Title: Col12a1 Collagen alpha-1(XII) chain, Rattus norvegicus [A0A0G2KAJ7]

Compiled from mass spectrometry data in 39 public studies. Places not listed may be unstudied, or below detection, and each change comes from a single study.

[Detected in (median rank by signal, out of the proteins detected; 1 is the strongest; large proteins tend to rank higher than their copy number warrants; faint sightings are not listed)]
- periodontal ligament | no. 20 of 600 (1 study)
- cochlea | no. 93 of 2000 (1 study)
- skin | no. 78 of 780 (1 study)
- bone marrow mesenchymal stromal cells | no. 300 of 7300 (1 study)
- astrocytes | no. 220 of 3700 (1 study)
- R28 cells | no. 240 of 4200 (1 study)
- tendon | no. 59 of 220 (1 study)
- prostate | no. 280 of 3900 (1 study)
- urine | no. 270 of 1900 (1 study)
- colon | no. 330 of 1800 (1 study)
- plantaris muscle | no. 260 of 1100 (1 study)
- Sertoli cells | no. 710 of 4400 (1 study)
- biotube graft | no. 470 of 1600 (1 study)
- ovary | no. 810 of 2400 (1 study)
- testis | no. 1200 of 4200 (2 studies, 950 to 1400)
- trigeminal ganglion | no. 1300 of 4800 (1 study)
- cardiomyocytes | no. 1200 of 4000 (3 studies, 1100 to 1400)
- cardiac fibroblasts | no. 1100 of 2800 (1 study)
- bronchoalveolar lavage fluid | no. 750 of 1100 (1 study)
- muscle | no. 920 of 1400 (1 study)
- lung | no. 1700 of 5100 (3 studies, 700 to 3700)
- atrial cardiomyocytes | no. 1900 of 4400 (1 study)
- kidney | no. 1500 of 2900 (5 studies, 740 to 1800)
- skeletal muscle | no. 1800 of 3400 (1 study)
- neurointermediate lobe of pituitary | no. 2800 of 7400 (2 studies, 1500 to 4100)
- spleen | no. 1700 of 2600 (1 study)
- frontal cortex | no. 2700 of 6700 (1 study)
- cerebellum molecular layer | no. 2500 of 5100 (1 study)
- glomerulus | no. 2900 of 6200 (1 study)
- spinal cord | no. 3000 of 6700 (2 studies, 2700 to 3400)
- cerebellar white matter | no. 2900 of 4900 (1 study)
- hippocampus | no. 4900 of 8500 (2 studies, 4800 to 5000)

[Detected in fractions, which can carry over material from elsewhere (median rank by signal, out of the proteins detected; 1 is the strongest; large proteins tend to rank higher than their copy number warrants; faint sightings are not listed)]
- L6 myoblasts, membranes | no. 5 of 6200 (1 study)

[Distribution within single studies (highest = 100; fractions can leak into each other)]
- kidney 100, lung 84, testis 57, skeletal muscle 21

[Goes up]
- Tbx18 transduction vs GFP transduction [neonatal rat ventricular myocytes in culture]: 2.5x (n=5)
- Torin1 vs untreated, wild type [rat RCS chondrosarcoma cells]: 3x (n=4)

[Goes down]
- MCAO with 7 days reperfusion vs sham [right cerebral cortex of adult rats]: 2x (n=4)
- 3 days of differentiation vs undifferentiated myoblasts [membrane-enriched fraction of rat L6 myoblast cell line differentiated into myotubes]: 2.1x (n=3)
- 7-day myotubes vs undifferentiated myoblasts [membrane-enriched fraction of rat L6 myoblast cell line differentiated into myotubes]: 2.7x (n=3)

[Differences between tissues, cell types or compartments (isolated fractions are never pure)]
- outer fraction vs inner fraction [decellularized extracellular matrix from adult Sprague-Dawley rat adrenal cortex]: 18x higher (n=6)
- kidney vs liver [Rattus norvegicus]: quantified only in kidney (n=3)
- leg muscle vs kidney [Rattus norvegicus]: 4.3x lower (n=4)
- testis vs kidney [Rattus norvegicus]: 1.7x lower (n=4)